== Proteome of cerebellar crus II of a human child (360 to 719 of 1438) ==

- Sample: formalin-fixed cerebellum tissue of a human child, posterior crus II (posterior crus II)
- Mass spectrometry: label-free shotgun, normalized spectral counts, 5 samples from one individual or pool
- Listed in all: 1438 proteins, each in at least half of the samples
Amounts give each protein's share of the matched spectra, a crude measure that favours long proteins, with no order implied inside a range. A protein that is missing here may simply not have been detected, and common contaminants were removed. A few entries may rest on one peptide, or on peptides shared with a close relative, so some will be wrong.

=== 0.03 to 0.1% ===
Proline-rich transmembrane protein 2 (A0A0G2JLL6); AARS1; ABLIM1; ACLY; ACOT7; ACTR1A; ACTR3; ACYP2; ADD1; ADO; AGT; AHCYL1; AK1; AKR1A1; AKR1B1; ALDH1L1; ALDH7A1; ALYREF.
AMER2; ANP32A; ANXA1; ANXA7; AP1B1; AP2M1; AP2S1; AP3B2; API5; APPL1; APRT; ARF3; ARF5; ARPC4; ARPC5L; ARRB1; ASPSCR1; ATP1B1.
ATP1B2; ATP2A2; ATP5F1D; ATP5MF-PTCD1; ATP6AP1; ATP6V0D1; ATP6V1E1; ATP6V1H; ATXN10; AZGP1; BAG6; BLMH; BLVRA; C1QBP; C4A; CACNA2D1; CADM1; CADPS2.
CAMK2A; CAMK2G; CAP1; CAPZA1; CAPZA2; CARMIL2; CASK; CBLN3; CCT7; CD44; CHD4; CHGB; CHL1; CISD1; CKAP5; CLTB; CLU; CMAS.
CNRIP1; CNTNAP1; COL6A3; CORO1B; CORO1C; CPA4; CPE; CST3; CSTB; CTNNA2; CTNNB1; CYCS; CYRIB; DBN1; DCLK1; DCTN1; DCTN2; DDAH2.
DDX39B; DLAT; DLG1; DLG2; DLST; DNAJB1; DNAJB2; DNPH1; DPP6; DPYSL4; DPYSL5; DTD1; DYNC1I1; DYNC1I2; EEF1D; EFHD2; EIF2S1; EIF4A1.
EIF4A2; EIF4H; EIF5A; ELAVL1; ELOB; EPDR1; EPS15L1; ERH; EWSR1; FARSA; FAT2; FCGBP; FDPS; FGA; FKBP3; FKBP4; FLNA; FN3K.
GABBR1; GC; GGCT; GGH; GIT1; GLOD4; GLUL; GNA13; GNAI2; GNAQ; GNAZ; GPD2; GPHN; GRB2; GSDMA; GSTM2; GSTM3; GSTM5.
GSTO1; GYG1; HARS1; HEBP1; HEPACAM; HMGB1; HMGN1; HMGN2; HMOX2; HNRNPD; HNRNPR; HNRNPUL2-BSCL2; HOMER3; HPCAL4; HPRT1; HSD17B4; HSPA9; IDH1.
IGHA1; IGKC; IGLON5; IGSF21; IMMT; IPO5; IRGQ; KCTD8; KHDRBS1; KHSRP; KRAS; LAMP2; LAP3; LCP1; LGALS7; LIN7A; LIN7C; LRG1.
LTA4H; LZIC; MACF1; MAG; MAP1LC3B2; MAPK3; MAPRE2; MAPRE3; MCAM; MGLL; MPP2; MPP3; MYH9; MYO5A; NAGK; NAP1L4; NCAM2; NCAN.
NCCRP1; NCS1; NDRG2; NDUFA6; NDUFS1; NEDD8; NEDD8-MDP1; NENF; NFYC; NONO; NOVA1; NRXN3; NSFL1C; NUCB1; NUDC; NUDT21; OGDH; OGN.
OMG; ORM1; OTUB1; OXCT1; OXSR1; PA2G4; PACSIN1; PAFAH1B2; PAK1; PAXX; PCBP1; PCBP2; PCSK1N; PDCD6IP; PDHA1; PDXK; PEPD; PFDN2.
PFKM; PFN2; PGAM5; PGLS; PGM2; PHB2; PHGDH; PITHD1; PLS3; PNP; PPA1; PPFIA3; PPIB; PPM1H; PPP2R5E; PRDX4; PREP; PRKCSH.
PRKDC; PSD3; PSMA1; PSMA3; PSMA6; PSMB1; PSMB5; PSMB6; PSME2; PTGDS; PTPA; PYGM; RAB11B; RAB14; RAB18; RAB1B; RAB35; RAB4A.
RAB7A; RAB8B; RAD23B; RALA; RAN; RBP1; RCN1; REPS1; RIMS1; RMDN3; RO60; RPL38; RPLP2; RPN1; RPS15A; RPSA; RTRAF; S100A4.
S100A6; S100A9; SARS1; SCARB2; SCG2; SELENBP1; SEPTIN11; SEPTIN2; SEPTIN3; SEPTIN4; SEPTIN7; SEPTIN8; SERBP1; SERPINB6; SF3B1; SFPQ; SFXN1; SGTA.
SH3GLB2; SHF; SIRPB1; SKP1; SLC12A5; SLC25A22; SLC25A3; SLC4A1; SLC4A10; SLC4A4; SMARCC2; SNRPA; SNRPN; SNTA1; SOD1; SOD2; SRP14; SRSF1.
SSR1; STX12; STXBP5; SUB1; SV2A; SYN2; SYNCRIP; SYNGR1; SYNGR3; SYNPR; SYP; SYT2; TAGLN; TIMM10; TJP2; TLN1; TMOD2; TMPO.
TOM1; TOM1L2; TPD52L2; TPPP; TPT1; TRAPPC3; TSN; TXN; TYMP; UBE2V1; UNC13A; VAMP2; VAPB; VAT1; XPO1; XRCC5; YARS1; ZC3H18.